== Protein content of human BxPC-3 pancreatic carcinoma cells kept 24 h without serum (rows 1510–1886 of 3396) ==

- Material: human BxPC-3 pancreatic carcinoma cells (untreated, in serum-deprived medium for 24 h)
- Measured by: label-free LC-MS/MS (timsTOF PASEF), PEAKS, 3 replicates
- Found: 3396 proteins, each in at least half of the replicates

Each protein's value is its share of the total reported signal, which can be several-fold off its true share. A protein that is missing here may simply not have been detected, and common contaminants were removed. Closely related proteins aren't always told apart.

GALNT7: 79 ppm; SNU13: 79 ppm; ESRP1: 79 ppm; ANK1: 79 ppm; POF1B: 79 ppm; MRPL1: 79 ppm; UCHL5: 79 ppm; SAFB: 79 ppm; PTK2: 79 ppm; PACSIN2: 79 ppm; SF3A3: 78 ppm; NFS1: 78 ppm; PSMB6: 78 ppm; PFDN6: 78 ppm; HSPBP1: 78 ppm; NDUFA10: 78 ppm; SPTAN1: 78 ppm; TNPO2: 78 ppm; PRPF3: 78 ppm; GMDS: 78 ppm; SARS1: 77 ppm; SEPTIN10: 77 ppm; MRPS35: 77 ppm; GFM1: 77 ppm; ARFIP1: 77 ppm; DCTD: 77 ppm; NAA10: 77 ppm; SNX1: 77 ppm.
ZFPL1: 77 ppm; HSP90AA4P: 77 ppm; EHD1: 77 ppm; DDX56: 76 ppm; MCU: 76 ppm; RBM4: 76 ppm; XPO7: 76 ppm; BOLA2: 76 ppm; CDC23: 76 ppm; SRPK1: 76 ppm; METTL1: 76 ppm; OXSR1: 76 ppm; PAFAH1B1: 76 ppm; LNPK: 76 ppm; PPP1R8: 76 ppm; CCAR2: 76 ppm; CDK11B: 75 ppm; PDS5A: 75 ppm; SEC24D: 75 ppm; DYNC1LI1: 75 ppm; STAU1: 75 ppm; PPAN: 75 ppm; MISP: 75 ppm; SEC24C: 74 ppm; PTPN12: 74 ppm; PRRC2C: 74 ppm; PPP1CB: 74 ppm; SDHB: 74 ppm.
BICD2: 74 ppm; JPT1: 74 ppm; TM9SF2: 74 ppm; PFDN4: 74 ppm; PSMF1: 74 ppm; NDUFB5: 74 ppm; DNAJC7: 74 ppm; NUP85: 74 ppm; UBE2K: 74 ppm; DDAH1: 74 ppm; SEC62: 74 ppm; PRKACA: 73 ppm; GEMIN4: 73 ppm; TRIP12: 73 ppm; SRP72: 73 ppm; MPHOSPH10: 73 ppm; PPP6C: 73 ppm; GNB2: 73 ppm; LPCAT1: 73 ppm; MRPL37: 72 ppm; ELAC2: 72 ppm; ADGRE5: 72 ppm; STXBP3: 72 ppm; AKAP8L: 72 ppm; WDHD1: 72 ppm; MCCC2: 72 ppm; ABCB7: 72 ppm; SLC25A13: 72 ppm.
TRPM4: 72 ppm; PELP1: 72 ppm; TRIO: 72 ppm; VPS25: 72 ppm; PDLIM7: 72 ppm; TIMM50: 72 ppm; CNPY2: 72 ppm; CASP7: 72 ppm; IPO11: 72 ppm; CYP51A1: 72 ppm; MEPCE: 72 ppm; ABI1: 72 ppm; EIF2AK2: 71 ppm; ATP6V0C: 71 ppm; ELOC: 71 ppm; AFDN: 71 ppm; GTF2B: 71 ppm; MRPS31: 71 ppm; CEBPZ: 71 ppm; FAM98B: 71 ppm; AP2B1: 71 ppm; PSMD8: 71 ppm; AKAP13: 71 ppm; RPS29: 71 ppm; POFUT1: 71 ppm; LIPA: 71 ppm; EXOC2: 71 ppm; PLXNB2: 71 ppm.
NUB1: 71 ppm; STX5: 71 ppm; THUMPD1: 70 ppm; ACOX1: 70 ppm; NUP188: 70 ppm; HBS1L: 70 ppm; SYMPK: 70 ppm; TSFM: 70 ppm; NDUFA13: 69 ppm; NOL9: 69 ppm; HEXIM1: 69 ppm; L1RE1: 69 ppm; LPCAT2: 69 ppm; ATRX: 69 ppm; RPE: 69 ppm; STRN3: 69 ppm; SMS: 69 ppm; AGRN: 69 ppm; TBL3: 69 ppm; CPSF2: 68 ppm; LPXN: 68 ppm; CASK: 68 ppm; ECI2: 68 ppm; CNBP: 68 ppm; UBE4B: 68 ppm; DNAJC5: 68 ppm; TRMT1L: 68 ppm; POLDIP2: 68 ppm.
CTSA: 68 ppm; DCPS: 68 ppm; CPSF1: 68 ppm; CDK5RAP3: 68 ppm; RAD21: 68 ppm; RAB8A: 67 ppm; CSNK1A1: 67 ppm; SEC63: 67 ppm; COA3: 67 ppm; ARMT1: 67 ppm; SRSF4: 67 ppm; SON: 67 ppm; FABP5: 67 ppm; AURKB: 67 ppm; NDUFS1: 66 ppm; RBM12: 66 ppm; CCDC124: 66 ppm; KLC1: 66 ppm; HTATIP2: 65 ppm; OCRL: 65 ppm; LLPH: 65 ppm; ATP5PD: 65 ppm; ATG3: 65 ppm; THOC5: 65 ppm; RBM14: 65 ppm; SLC9A1: 65 ppm; POLR2A: 65 ppm; P4HA1: 65 ppm.
YLPM1: 65 ppm; ZRANB2: 64 ppm; WDR12: 64 ppm; COG4: 64 ppm; RIF1: 64 ppm; TM9SF1: 64 ppm; NUMB: 64 ppm; RALB: 64 ppm; NUDT15: 64 ppm; SUCLG1: 63 ppm; DYNLL2: 63 ppm; GMPPA: 63 ppm; LEMD3: 63 ppm; PMM2: 63 ppm; CLUH: 63 ppm; UTRN: 63 ppm; LTN1: 63 ppm; SYNE2: 63 ppm; NCOA5: 63 ppm; P4HA2: 63 ppm; BMS1: 63 ppm; GLB1: 63 ppm; TEAD1: 63 ppm; KLC3: 63 ppm; SRM: 63 ppm; RXRA: 63 ppm; ANAPC4: 62 ppm; PSMG4: 62 ppm.
UBE2H: 62 ppm; EIF4A2: 62 ppm; RBBP4: 62 ppm; DCTPP1: 62 ppm; VPS16: 62 ppm; PCID2: 62 ppm; ECH1: 62 ppm; CCDC6: 62 ppm; UTP20: 61 ppm; UQCRB: 61 ppm; DDI2: 61 ppm; SNX4: 61 ppm; TPBG: 61 ppm; PNPT1: 61 ppm; GPX1: 61 ppm; PLPBP: 61 ppm; MRPL21: 61 ppm; PIK3R4: 61 ppm; ALG2: 61 ppm; RELCH: 61 ppm; DHRS4: 61 ppm; CTCF: 61 ppm; HNRNPLL: 61 ppm; QTRT2: 61 ppm; PSMB4: 61 ppm; CLASP1: 61 ppm; IGF2BP2: 60 ppm; MRPL58: 60 ppm.
SYAP1: 60 ppm; NT5C3A: 60 ppm; ATP6AP2: 60 ppm; NAE1: 60 ppm; DDX23: 60 ppm; RTF1: 60 ppm; SOAT1: 60 ppm; DTYMK: 60 ppm; PSPC1: 60 ppm; SDCBP: 60 ppm; WDR36: 60 ppm; SNX5: 60 ppm; GOLPH3: 59 ppm; DHPS: 59 ppm; DDX42: 59 ppm; RTN3: 59 ppm; SSBP1: 59 ppm; CDK7: 59 ppm; SEPHS1: 59 ppm; COASY: 59 ppm; DTX3L: 59 ppm; CYB5R1: 59 ppm; DAGLB: 59 ppm; RPA2: 59 ppm; GOLGA4: 58 ppm; CTR9: 58 ppm; MTHFD2: 58 ppm; GNE: 58 ppm.
QDPR: 58 ppm; AASDHPPT: 58 ppm; BCKDHB: 58 ppm; HEXB: 58 ppm; BAG5: 58 ppm; PHIP: 58 ppm; PDCD10: 58 ppm; GOLGA2: 58 ppm; TM9SF3: 57 ppm; EIF2B4: 57 ppm; TRAPPC3: 57 ppm; BCAS2: 57 ppm; ATAD3A: 57 ppm; DECR1: 57 ppm; ILK: 57 ppm; ABHD12: 57 ppm; GSR: 57 ppm; GADD45GIP1: 57 ppm; RCOR1: 57 ppm; PRCP: 57 ppm; GOLIM4: 57 ppm; TMTC3: 56 ppm; SAR1B: 56 ppm; MRPS22: 56 ppm; RSF1: 56 ppm; PIN1: 56 ppm; ROCK2: 56 ppm; PPM1A: 56 ppm.
GRWD1: 56 ppm; PHPT1: 56 ppm; COTL1: 56 ppm; ATP6V1H: 56 ppm; RRAS2: 55 ppm; ATP2B4: 55 ppm; SCAMP1: 55 ppm; EVPL: 55 ppm; NIF3L1: 55 ppm; PAK4: 55 ppm; GNAI1: 55 ppm; DNM2: 55 ppm; CD44: 55 ppm; KDSR: 55 ppm; RTF2: 55 ppm; AP2M1: 55 ppm; MTMR1: 55 ppm; WLS: 54 ppm; GMPR2: 54 ppm; TNPO1: 54 ppm; NHP2: 54 ppm; ANXA7: 54 ppm; RABGGTA: 54 ppm; E4F1: 54 ppm, seen in 2 of 3; RALGAPB: 54 ppm; LGALS3: 54 ppm; PEDS1: 54 ppm; HNRNPH2: 54 ppm.
DTD1: 54 ppm; TFB1M: 54 ppm; CFL2: 53 ppm; VPS13C: 53 ppm; TM9SF4: 53 ppm; NUP107: 53 ppm; ARHGAP35: 53 ppm; GABARAPL2: 53 ppm; DDX19A: 53 ppm; PTPRF: 53 ppm; APPL1: 53 ppm; PNO1: 53 ppm; WDR11: 53 ppm; SART3: 53 ppm; TXN2: 53 ppm; PYCR1: 53 ppm; H1-10: 53 ppm; PPP4R1: 53 ppm; PSIP1: 53 ppm; PURB: 53 ppm; LGALS3BP: 53 ppm; PTPA: 52 ppm; QRICH1: 52 ppm; FAT1: 52 ppm; AMPD2: 52 ppm; THOP1: 52 ppm; TRIM33: 52 ppm; RBM22: 52 ppm.
SLC44A2: 52 ppm; CRAT: 52 ppm; ATOX1: 52 ppm; ACSF2: 52 ppm; MRPL9: 52 ppm; NUP62: 52 ppm; MAD1L1: 52 ppm; RTCA: 52 ppm; AKT2: 52 ppm; DYNLT1: 52 ppm; ETV6: 52 ppm; TP53BP1: 52 ppm; NIT2: 52 ppm; AP1G2: 52 ppm; PARP4: 52 ppm; ITPK1: 51 ppm; TIMM44: 51 ppm; YTHDC1: 51 ppm; ITPRID2: 51 ppm; COL7A1: 51 ppm; SEPTIN8: 51 ppm; TNFAIP2: 51 ppm; PPP1R7: 51 ppm; ABLIM1: 51 ppm; FOXK1: 51 ppm; QNG1: 51 ppm; DCUN1D1: 51 ppm; YAP1: 51 ppm.
TMEM14C: 51 ppm; BCL2L2: 51 ppm; ZNF638: 51 ppm; DDX50: 51 ppm; CDA: 51 ppm; POP7: 50 ppm; FGFBP1: 50 ppm; SREK1: 50 ppm; MAP7D1: 50 ppm; UACA: 50 ppm; TST: 50 ppm; UBE4A: 50 ppm, seen in 2 of 3; NOP14: 50 ppm.